Krt8 (Keratin, type II cytoskeletal 8), Rattus norvegicus

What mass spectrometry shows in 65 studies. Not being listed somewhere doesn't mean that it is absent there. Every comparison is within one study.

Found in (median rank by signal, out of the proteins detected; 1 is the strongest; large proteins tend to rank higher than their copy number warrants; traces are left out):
  liver microtissues | no. 2 of 880 (1 study)
  submandibular gland | no. 16 of 4700 (1 study)
  colon | no. 10 of 1800 (1 study)
  prostate | no. 26 of 3900 (1 study)
  cultured neuronal cells | no. 38 of 6300 (1 study)
  liver | no. 58 of 3000 (14 studies, middle half 46 to 100)
  INS-1 832/13 cells | no. 64 of 3200 (1 study)
  heart primordium | no. 98 of 7200 (1 study)
  PC12 cells | no. 70 of 3600 (3 studies, 69 to 1800)
  INS-1 cells | no. 100 of 5000 (1 study)
  lung | no. 110 of 5100 (3 studies, 80 to 240)
  thymus | no. 120 of 3800 (1 study)
  bronchoalveolar lavage fluid | no. 53 of 470 (1 study)
  periodontal ligament | no. 75 of 600 (1 study)
  neurointermediate lobe of pituitary | no. 320 of 7400 (2 studies, 290 to 340)
  primitive heart tube | no. 460 of 7100 (1 study)
  tendon | no. 85 of 220 (1 study)
  primary hepatocytes | no. 280 of 2200 (1 study)
  skeletal muscle | no. 350 of 2600 (2 studies, 300 to 410)
  blood | no. 290 of 1400 (1 study)
  kidney tubules | no. 680 of 5900 (1 study)
  testis | no. 620 of 4200 (2 studies, 610 to 640)
  atrial cardiomyocytes | no. 660 of 4400 (1 study)
  glomerulus | no. 830 of 6200 (1 study)
  kidney | no. 670 of 4000 (6 studies, 250 to 1200)
  left atrium | no. 1100 of 5600 (1 study)
  right atrium | no. 1100 of 5700 (1 study)
  INS-1E cells | no. 1300 of 6300 (2 studies, 1200 to 1300)
  cochlea | no. 800 of 2000 (1 study)
  cardiomyocytes | no. 1400 of 4700 (2 studies, 990 to 1700)
  spinal cord | no. 1500 of 5500 (4 studies, 370 to 3100)
  spleen | no. 1000 of 2600 (1 study)
  heart | no. 1400 of 4400 (5 studies, 380 to 3400)
  ovary | no. 1100 of 2400 (1 study)
  hippocampus | no. 2600 of 8000 (3 studies, 880 to 2900)
  brain | no. 1600 of 2800 (5 studies, 230 to 2100)
  Sertoli cells | no. 2200 of 4400 (1 study)
  NR8383 cells | no. 2500 of 6000 (1 study)
  right ventricle | no. 2500 of 5300 (1 study)
  R28 cells | no. 2500 of 4200 (1 study)
  nucleus accumbens | no. 3700 of 5900 (2 studies, 2500 to 4900)

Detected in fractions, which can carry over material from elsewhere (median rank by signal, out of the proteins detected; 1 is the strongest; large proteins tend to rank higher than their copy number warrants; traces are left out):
  cultured neuronal cells, culture medium | no. 95 of 2900 (1 study)
  PC12 cells, culture medium | no. 150 of 1600 (2 studies, 56 to 240)
  INS-1E cells, nucleus | no. 650 of 9300 (1 study)
  NCI-H358 cells in decellularized lung scaffold, extracellular matrix extract (Homo sapiens with Rattus norvegicus) | no. 540 of 3000 (1 study)
  INS-1E cells, cytoplasm | no. 1100 of 6800 (1 study)
  liver, microsomes | no. 1100 of 5400 (1 study)
  INS-1E cells, membranes | no. 2500 of 9300 (1 study)

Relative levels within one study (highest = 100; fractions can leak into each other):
  left atrium 100, right atrium 99, right ventricle 14, left ventricle 3
  liver 100, lung 34, skeletal muscle 10, kidney 10, down to brain 1
  lung 100, skeletal muscle 39, kidney 23, testis 16
  fractions of INS-1E cells: nucleus 100, cytoplasm 44, whole 25, membranes 10

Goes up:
  neonatal rat ventricular myocytes in culture; Tbx18 transduction vs GFP transduction: 5.1x (n=5)

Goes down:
  rat INS-1E insulinoma cells; thapsigargin 200 nM (4 h) vs untreated: 2x (n=2)
  rat INS-1E insulinoma cells; thapsigargin 200 nM (16 h) vs untreated: 3x (n=2)
  rat INS-1E insulinoma cells; thapsigargin 200 nM (24 h) vs untreated: 3x (n=2)

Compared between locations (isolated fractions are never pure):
  Rattus norvegicus INS-1E cells; membrane fraction vs total lysate: 3.1x lower (n=3)
  Rattus norvegicus INS-1E cells; nucleus vs total lysate: 3.7x higher (n=3)
  Rattus norvegicus; kidney vs lung: 3x lower (n=8, technical repeats)
  Rattus norvegicus; kidney vs liver: 13x lower (n=3)
  heart tissue of rats; left atrium vs left ventricle: 29x higher (n=3)
  Rattus norvegicus; liver vs brain: 69x higher (n=8, technical repeats)
  Rattus norvegicus; lung vs kidney: 4.1x higher (n=4)
  heart tissue of rats; right atrium vs right ventricle: 4.8x higher (n=3)
  Rattus norvegicus; skeletal muscle vs heart: 3.9x higher (n=8, technical repeats)
  Rattus norvegicus; leg muscle vs kidney: 1.8x higher (n=4)
  Rattus norvegicus; testis vs liver, both fresh frozen: quantified only in liver frozen (n=4)